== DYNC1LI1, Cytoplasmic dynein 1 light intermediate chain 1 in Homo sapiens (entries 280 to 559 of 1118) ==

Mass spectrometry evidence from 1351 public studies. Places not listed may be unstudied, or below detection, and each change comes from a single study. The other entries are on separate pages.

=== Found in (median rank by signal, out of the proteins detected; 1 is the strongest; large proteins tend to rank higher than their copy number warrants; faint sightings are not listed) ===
  ML-2 cells  rank 1200 of 5800 (1 study)
  embryonic stem cells  rank 1300 of 7100 (6 studies, 610 to 2600)
  memory T cells  rank 1100 of 5500 (1 study)
  KG-1a cells  rank 1200 of 6000 (1 study)
  KM12 cells  rank 1100 of 5500 (2 studies, 700 to 1600)
  NCH82 cells  rank 780 of 2600 (1 study)
  hepatic stellate cells  rank 1200 of 6400 (1 study)
  LM3 cells  rank 1100 of 5300 (1 study)
  brainstem organoids  rank 850 of 3000 (1 study)
  DKFZ-BT40 cells  rank 1200 of 5600 (1 study)
  glioblastoma cells  rank 1100 of 5000 (6 studies, 830 to 2100)
  NT2 cells  rank 1200 of 6100 (2 studies)
  CD4+ T cells  rank 1400 of 7700 (3 studies, 1200 to 3900)
  cerebellum  rank 950 of 3700 (5 studies, 580 to 1500)
  RKO cells  rank 1100 of 5200 (9 studies, middle half 920 to 1300)
  kidney tubulointerstitium  rank 1300 of 6800 (1 study)
  neuroepithelial stem cells  rank 890 of 3200 (1 study)
  heart left ventricle  rank 870 of 3100 (5 studies, 320 to 1200)
  SW1463 cells  rank 1500 of 8600 (1 study)
  dorsolateral prefrontal cortex  rank 840 of 2800 (1 study)
  fibroblasts  rank 1200 of 5700 (6 studies, 420 to 1500)
  cancer cell lines  rank 1300 of 6900 (2 studies, 1100 to 1600)
  cortical neurons  rank 730 of 2200 (1 study)
  OCI-AML2 cells  rank 1100 of 5200 (2 studies, 920 to 1400)
  H9 embryonic stem cells  rank 1100 of 4600 (1 study)
  T2 cells  rank 1100 of 4700 (1 study)
  Mono-Mac-6 cells  rank 1200 of 6000 (1 study)
  LN-229 cells  rank 850 of 2900 (1 study)
  HEK293T cells (Homo sapiens with Severe acute respiratory syndrome coronavirus 2)  rank 1200 of 5200 (1 study)
  KBM-7 cells  rank 1400 of 7500 (1 study)
  KM12SM cells  rank 1300 of 6700 (1 study)
  bronchial epithelial cells (Homo sapiens with Severe acute respiratory syndrome-related coronavirus)  rank 1200 of 5400 (1 study)
  hESC-derived organoids  rank 1300 of 7200 (1 study)
  N/TERT keratinocytes  rank 1100 of 4700 (1 study)
  cancer-associated fibroblasts  rank 1300 of 6700 (2 studies, 1000 to 1600)
  dermal fibroblasts  rank 1200 of 5300 (10 studies, middle half 940 to 1400)
  MDA-MB-436 cells  rank 650 of 1600 (1 study)
  SK-N-BE(2) cells (Homo sapiens with Human alphaherpesvirus 3)  rank 1200 of 5600 (1 study)
  SUM159PT cells  rank 1200 of 5600 (5 studies, 640 to 1700)
  SKM-1 cells  rank 1300 of 6000 (1 study)
  HCT116 cells  rank 1200 of 5100 (34 studies, middle half 1000 to 1400)
  aortic endothelial cells  rank 1300 of 6100 (2 studies, 1200 to 1400)
  ES-2 cells  rank 1100 of 4800 (1 study)
  retinal pigment epithelium  rank 1400 of 7100 (1 study)
  retina  rank 1000 of 4100 (2 studies, 770 to 1300)
  A375 cells  rank 1200 of 5900 (14 studies, middle half 1000 to 1600)
  urothelial cells  rank 1400 of 7500 (1 study)
  92-1 cells  rank 880 of 2900 (1 study)
  substantia nigra  rank 1200 of 5000 (2 studies, 1000 to 1300)
  brain organoids (Homo sapiens with Oropouche virus)  rank 1200 of 5200 (1 study)
  bronchial epithelial cells (Homo sapiens with Severe acute respiratory syndrome coronavirus 2)  rank 1200 of 5400 (1 study)
  pancreatic tumor  rank 1500 of 8200 (2 studies, 1300 to 1700)
  skin fibroblasts  rank 1000 of 4100 (9 studies, middle half 1000 to 1500)
  imBMEP-A cells  rank 980 of 3500 (1 study)
  HFE145 cells  rank 800 of 2400 (1 study)
  AML cells  rank 1300 of 5800 (4 studies, 970 to 3100)
  T cells  rank 1000 of 3900 (6 studies, 820 to 1400)
  LX-2 cells  rank 1400 of 7300 (2 studies, 990 to 1800)
  iPSC-derived astrocytes  rank 1400 of 6900 (3 studies, 1300 to 1700)
  brain microvascular endothelial cells  rank 1200 of 4900 (5 studies, 990 to 1200)
  IMR-90 cells  rank 1400 of 7500 (1 study)
  H1792 cells  rank 900 of 2900 (1 study)
  EA.hy926 cells  rank 1500 of 7900 (2 studies, 1000 to 1900)
  urothelial cells (Homo sapiens with BK polyomavirus)  rank 1400 of 7500 (1 study)
  PL-21 cells  rank 1300 of 5700 (1 study)
  Panc-1 cells  rank 1200 of 5600 (8 studies, middle half 1200 to 1300)
  temporal cortex  rank 1200 of 4800 (2 studies, 1000 to 1300)
  SW620 cells  rank 1400 of 6500 (5 studies, 1000 to 1500)
  T47D cells  rank 1100 of 4300 (8 studies, middle half 730 to 1200)
  left ventricle myocardium  rank 880 of 2700 (2 studies, 710 to 1100)
  GP2d cells  rank 1300 of 6200 (1 study)
  RPMI-8226 cells  rank 1300 of 6200 (2 studies, 1100 to 1500)
  naive T cells  rank 1300 of 5400 (1 study)
  ECRF24 cells  rank 990 of 3300 (1 study)
  UPMM3 cells  rank 970 of 3200 (1 study)
  CHME3 cells  rank 1100 of 3800 (1 study)
  BT40 cells  rank 1200 of 4600 (1 study)
  HEK293 Flp-In cells  rank 1600 of 8400 (1 study)
  PLB-985 cells  rank 1300 of 5900 (1 study)
  trophectoderm stem cells  rank 940 of 3000 (1 study)
  SKOV3-IP1 cells  rank 1400 of 6300 (1 study)
  THP-1 cells (Homo sapiens with Semliki Forest virus)  rank 1200 of 4900 (1 study)
  MO3.13 cells  rank 880 of 2600 (2 studies, 800 to 960)
  OCI-AML5 cells  rank 1300 of 5900 (1 study)
  pericytes (Homo sapiens with Human immunodeficiency virus 1 with Severe acute respiratory syndrome coronavirus 2)  rank 1400 of 6500 (1 study)
  neuroblastoma cells  rank 900 of 2700 (2 studies, 850 to 960)
  neutrophils  rank 940 of 2900 (5 studies, 430 to 1400)
  stem cell-derived cardiomyocyte aggregates  rank 1100 of 4000 (1 study)
  umbilical vein endothelial cells  rank 1300 of 5400 (5 studies, 940 to 1800)
  UPMD2 cells  rank 990 of 3200 (1 study)
  IGROV1 cells  rank 1300 of 5200 (1 study)
  ARPE-19 cells  rank 1400 of 6600 (2 studies, 1300 to 1500)
  MCF-7 cells  rank 1200 of 4600 (30 studies, middle half 1000 to 1800)
  UPMM2 cells  rank 960 of 3000 (1 study)
  A2780 cells  rank 1400 of 6100 (4 studies, 1100 to 1900)
  KARPAS-45 cells  rank 1000 of 3400 (1 study)
  MIA PaCa-2 cells  rank 1300 of 5200 (12 studies, middle half 1100 to 1400)
  22Rv1 cells  rank 1300 of 5100 (9 studies, middle half 1100 to 1500)
  KGN cells  rank 1100 of 4100 (3 studies, 1100 to 1400)
  Jurkat cells  rank 1400 of 5900 (18 studies, middle half 1100 to 1600)
  MOLM-13 cells  rank 1200 of 4800 (4 studies, 1100 to 1600)
  DLD-1 cells  rank 1100 of 3800 (9 studies, middle half 970 to 1200)
  hematopoietic stem cells  rank 1000 of 3500 (1 study)
  renal proximal tubular epithelial cells (Homo sapiens with BK polyomavirus)  rank 1500 of 7500 (1 study)
  limbal epithelial stem cells  rank 1100 of 4100 (1 study)
  pancreatic stellate cells  rank 940 of 2800 (2 studies, 880 to 1000)
  pluripotent stem cells  rank 1300 of 5600 (1 study)
  embryoid bodies  rank 1500 of 7200 (1 study)
  HFF-1 cells (Homo sapiens with Monkeypox virus)  rank 990 of 3000 (1 study)
  NB4 cells  rank 1300 of 4900 (2 studies, 1100 to 1400)
  hTERT-BJ-5ta fibroblasts  rank 870 of 2300 (1 study)
  RT-112 cells  rank 910 of 2600 (2 studies, 850 to 970)
  naive B cells  rank 1000 of 3300 (2 studies, 820 to 1300)
  gastric cancer cell lines  rank 1600 of 7500 (1 study)
  MV4-11 cells  rank 1400 of 6300 (6 studies, 1100 to 2000)
  pericytes  rank 1500 of 6500 (1 study)
  iPSC-derived cardiomyocytes  rank 1200 of 4600 (8 studies, middle half 880 to 1600)
  lymphoblastoid cells  rank 1100 of 3600 (2 studies)
  OKF6/TERT1 cells  rank 1200 of 4100 (1 study)
  MOLT-16 cells  rank 1100 of 3400 (1 study)
  differentiated neurons  rank 1000 of 3200 (1 study)
  MEG-01 cells  rank 1600 of 7300 (2 studies, 1300 to 1800)
  soleus muscle  rank 1200 of 4700 (2 studies, 1200 to 1300)
  KM12C cells  rank 1500 of 6800 (1 study)
  iPSC-derived podocytes  rank 1100 of 3400 (1 study)
  differentiated neural progenitor cells  rank 1400 of 5900 (1 study)
  NCI-H292 cells  rank 1400 of 6000 (1 study)
  LNCaP cells  rank 1400 of 6000 (7 studies, 1400 to 2800)
  U251 cells  rank 1400 of 5400 (3 studies, 1000 to 1500)
  MCF10A cells  rank 1400 of 5600 (9 studies, middle half 1200 to 1500)
  DKFZ-BT66 cells  rank 1400 of 5700 (1 study)
  blood neutrophils  rank 1100 of 3900 (8 studies, middle half 800 to 1500)
  duodenum  rank 630 of 1200 (1 study)
  tumor pericytes  rank 1400 of 5600 (1 study)
  temporal lobe  rank 1100 of 3800 (1 study)
  ALL-SIL cells  rank 1100 of 3300 (1 study)
  renal proximal tubular epithelial cells  rank 1600 of 7500 (1 study)
  H441 cells  rank 1600 of 7700 (2 studies, 1600 to 1700)
  HaCaT cells  rank 1400 of 5800 (5 studies, 940 to 1900)
  P12-ICHIKAWA cells  rank 1100 of 3300 (1 study)
  HSB-2 cells  rank 1100 of 3300 (1 study)
  monocyte-derived dendritic cells  rank 860 of 2100 (1 study)
  induced hepatocytes  rank 1400 of 5900 (1 study)
  monocyte-derived macrophages  rank 1300 of 5000 (8 studies, middle half 1200 to 1500)
  A549 cells (Homo sapiens with Human adenovirus C serotype 5)  rank 1400 of 5600 (1 study)
  A549 cells (Homo sapiens with Severe acute respiratory syndrome coronavirus 2)  rank 1200 of 4100 (4 studies, 960 to 1300)
  DAOY cells  rank 1400 of 5900 (2 studies, 1300 to 1600)
  THP-1 macrophages  rank 1300 of 4900 (7 studies, 480 to 1600)
  epidermis of skin equivalent  rank 1100 of 3700 (1 study)
  urothelial tumoroids  rank 1200 of 3800 (1 study)
  Huh7 xenograft tumor (Homo sapiens with Mus musculus)  rank 1300 of 4400 (1 study)
  liver spheroids  rank 1500 of 5900 (1 study)
  SeAx cells  rank 1100 of 3500 (1 study)
  frontal cortex  rank 1200 of 3900 (4 studies, 630 to 1600)
  thoracic aorta  rank 1600 of 6800 (1 study)
  U-87 MG cells  rank 1600 of 7400 (3 studies, 940 to 1600)
  acute myeloid leukemia cells  rank 1200 of 4300 (1 study)
  bronchial epithelial cells  rank 1200 of 3700 (3 studies, 800 to 1900)
  OCI-AML3 cells  rank 1300 of 4300 (3 studies, 1200 to 1600)
  trophectoderm-like cells  rank 1800 of 8600 (1 study)
  olfactory neuroepithelial cells  rank 1000 of 2900 (1 study)
  CHLA-266 cells  rank 1000 of 2700 (1 study)
  brain  rank 1300 of 4700 (5 studies, 1300 to 1800)
  OVSAHO cells  rank 1400 of 5000 (1 study)
  Caki-2 cells  rank 1100 of 3300 (1 study)
  pericytes (Homo sapiens with Severe acute respiratory syndrome coronavirus 2)  rank 1600 of 6500 (1 study)
  blood platelets  rank 1100 of 3200 (3 studies, 880 to 1300)
  Huh7 cells (Homo sapiens with Zika virus)  rank 830 of 1800 (1 study)
  bone marrow plasma cells  rank 1400 of 4900 (2 studies, 1100 to 1700)
  EBC-1 cells  rank 1700 of 7100 (1 study)
  THP-1 cells  rank 1400 of 4800 (17 studies, middle half 1100 to 1600)
  SW48 cells  rank 1100 of 3400 (1 study)
  NCI-H2030 cells  rank 1500 of 5600 (2 studies, 1200 to 1700)
  OMM2.5 cells  rank 1100 of 3400 (1 study)
  entorhinal cortex  rank 1400 of 4800 (1 study)
  skin  rank 1200 of 3400 (9 studies, middle half 1000 to 1600)
  pancreatic neuroendocrine neoplasm  rank 1700 of 7000 (1 study)
  143B cells  rank 1300 of 4500 (1 study)
  NCI-H23 cells  rank 1500 of 6100 (2 studies, 1400 to 1700)
  HPAF-II cells  rank 1200 of 3800 (2 studies, 990 to 1500)
  A-498 cells  rank 1500 of 5300 (2 studies, 1300 to 1700)
  sperm  rank 1400 of 5000 (5 studies, 500 to 2600)
  monocyte-derived mature dendritic cells  rank 1200 of 3900 (1 study)
  HEK293T cells (Homo sapiens with Human immunodeficiency virus 2)  rank 570 of 820 (1 study)
  AsPC-1 cells  rank 1300 of 4000 (3 studies, 840 to 1500)
  JHOC-5 cells  rank 1700 of 6900 (2 studies, 1400 to 1900)
  skeletal muscle fibers  rank 990 of 2400 (2 studies, 580 to 1400)
  ovarian tumor  rank 1700 of 7300 (3 studies, 1400 to 2200)
  BeWo b30 cells  rank 1300 of 4000 (1 study)
  Calu-3 cells (Homo sapiens with Severe acute respiratory syndrome coronavirus 2)  rank 1700 of 7400 (4 studies, 600 to 2000)
  regulatory T cells  rank 1100 of 3100 (1 study)
  peripheral blood leukocytes  rank 1300 of 4100 (1 study)
  urothelial tumor cells  rank 1200 of 3700 (1 study)
  intestinal epithelial cell monolayers  rank 1500 of 5500 (1 study)
  ABC-1 cells  rank 1200 of 3300 (1 study)
  MelJuSo cells  rank 1400 of 5000 (2 studies, 1300 to 1500)
  skeletal muscle organoids  rank 610 of 920 (1 study)
  RD cells (Homo sapiens with Enterovirus A71)  rank 1000 of 2600 (1 study)
  stratum corneum  rank 1200 of 3500 (1 study)
  BT-20 cells  rank 1600 of 6000 (2 studies, 1100 to 2100)
  Burkitt lymphoma tumor  rank 1400 of 4900 (1 study)
  breast  rank 1600 of 5900 (3 studies, 1500 to 3000)
  Huh7 cells (Homo sapiens with Poliovirus)  rank 870 of 1800 (1 study)
  CCRF-CEM cells  rank 1200 of 3600 (1 study)
  HCC1937 cells  rank 1300 of 4100 (1 study)
  synovial fibroblasts  rank 1300 of 4100 (2 studies, 1200 to 1400)
  chorionic villi  rank 800 of 1500 (1 study)
  Caco-2 cells (Homo sapiens with Severe acute respiratory syndrome coronavirus 2)  rank 1500 of 5100 (4 studies, 1100 to 1900)
  DU145 cells  rank 1600 of 6200 (2 studies, 1100 to 2200)
  HepG2 cells  rank 1600 of 6000 (20 studies, middle half 1300 to 2000)
  OCI cells  rank 1100 of 2900 (1 study)
  MM.1S cells  rank 1600 of 5600 (8 studies, middle half 1300 to 1800)
  QBI-293 cells  rank 1700 of 7000 (1 study)
  THP-1 cells (Homo sapiens with Mycobacterium marinum)  rank 1200 of 3100 (1 study)
  SU-DIPGXIII cells  rank 1100 of 2600 (1 study)
  CD8+ T cells  rank 1000 of 2400 (2 studies, 760 to 1300)
  induced regulatory T cells  rank 1200 of 3500 (1 study)
  peripheral blood leukemia cells  rank 1600 of 5600 (3 studies, 1500 to 2100)
  bone marrow leukemic blasts  rank 980 of 2200 (1 study)
  monocytes  rank 1100 of 2900 (4 studies, 630 to 1300)
  paraganglioma  rank 1200 of 3500 (1 study)
  nasal epithelium ALI culture (Homo sapiens with Severe acute respiratory syndrome coronavirus 2)  rank 1400 of 4300 (1 study)
  BEAS-2B cells  rank 1500 of 5100 (2 studies, 1400 to 1700)
  right ventricle myocardium  rank 1100 of 2600 (1 study)
  LN-18 cells  rank 1000 of 2300 (1 study)
  Panc 10.05 cells  rank 1600 of 5500 (1 study)
  RPTEC/TERT1 cells  rank 1200 of 3300 (2 studies, 1000 to 1400)
  colon organoids  rank 1600 of 5400 (2 studies, 1500 to 1700)
  nasal epithelium ALI culture  rank 1400 of 4300 (1 study)
  conventional CD4+ T cells  rank 1200 of 3000 (1 study)
  myoblasts  rank 1100 of 2700 (2 studies, 870 to 1400)
  activated CD4+ T cells  rank 1300 of 3400 (1 study)
  melanoma tumor  rank 1100 of 2700 (1 study)
  bone marrow mesenchymal stromal cells  rank 1500 of 4800 (2 studies, 1200 to 1800)
  pancreatic β-like cell spheroids  rank 1100 of 2400 (1 study)
  left atrial appendage  rank 1000 of 2200 (1 study)
  low-density neutrophils  rank 1200 of 3200 (1 study)
  CD4+CCR6+ T cells  rank 1500 of 5000 (1 study)
  articular chondrocytes  rank 1900 of 7200 (1 study)
  stem cell-derived islets  rank 1500 of 4700 (1 study)
  colon cancer cells  rank 1700 of 6100 (1 study)
  KURAMOCHI cells  rank 1600 of 5100 (1 study)
  SK-OV-3 cells  rank 1400 of 4400 (4 studies, 1100 to 2000)
  heart  rank 1300 of 3500 (4 studies, 710 to 1500)
  AGS cells  rank 1600 of 5300 (3 studies, 1400 to 1800)
  bone marrow reticulocytes  rank 910 of 1700 (1 study)
  NBL-S cells  rank 1400 of 3900 (1 study)
  WI-38 cells  rank 1100 of 2500 (1 study)
  honeycomb cyst airway  rank 1300 of 3500 (1 study)
  astrocytes  rank 1400 of 4000 (3 studies, 1300 to 2100)
  AML blasts  rank 1700 of 5800 (2 studies, 1600 to 1700)
  iPSC-derived macrophages  rank 1500 of 4500 (4 studies, 1200 to 2100)
  exocrine pancreas  rank 1700 of 5800 (2 studies, 990 to 2400)
  foreskin fibroblasts  rank 1200 of 3000 (3 studies, 770 to 1300)
  bone marrow mesenchymal progenitor cells  rank 1300 of 3500 (1 study)
  TT cells  rank 2000 of 8100 (1 study)
  cartilage chondrocytes  rank 1200 of 3100 (1 study)
  choroid plexus organoids  rank 1800 of 6300 (1 study)
  occipital cortex  rank 1400 of 3800 (1 study)
  HMy2.C1R cells  rank 2000 of 7700 (1 study)
  nasal mucosa  rank 1400 of 4000 (1 study)
  SCC61 cells  rank 1300 of 3300 (1 study)
  WM-266-4 cells  rank 1100 of 2500 (1 study)
  SK-MEL-239 cells  rank 1500 of 4700 (1 study)
  SUP-T1 cells  rank 1200 of 2700 (2 studies, 1100 to 1300)
  cerebellar cortex  rank 860 of 1500 (1 study)
  EGI-1 cells  rank 1700 of 5800 (1 study)
  chronic lymphocytic leukemia cells  rank 1400 of 3800 (3 studies, 840 to 1400)
  pancreatic cancer cells  rank 1800 of 6300 (3 studies, 620 to 1800)
  SK-HEP-1 cells  rank 1400 of 3600 (1 study)
  intestinal organoid monolayers (Homo sapiens with microbial community)  rank 1800 of 6300 (1 study)
  blastocyst  rank 1700 of 5800 (1 study)
  adipose tissue mast cells  rank 1200 of 3000 (1 study)
  diffuse intrinsic pontine glioma cells  rank 1200 of 2600 (1 study)
  pancreatic cancer cell lines  rank 1300 of 3500 (1 study)
  platelets  rank 1300 of 3500 (4 studies, 690 to 2000)
  patient-derived glioblastoma cells  rank 1400 of 4100 (1 study)
  teratoma  rank 1300 of 3400 (1 study)
  perirhinal cortex  rank 1600 of 4900 (1 study)
  kidney organoids  rank 1400 of 3800 (2 studies, 1300 to 1500)